Title: I1JZ45 (L-ascorbate peroxidase), Glycine max

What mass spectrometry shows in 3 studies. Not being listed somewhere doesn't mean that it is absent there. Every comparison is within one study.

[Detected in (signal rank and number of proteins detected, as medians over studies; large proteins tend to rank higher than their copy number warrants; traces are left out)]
• leaf	#1500 of 7200 (1 study)
• alternative protein food	#1300 of 4300 (1 study)
• seed	#1600 of 3500 (1 study)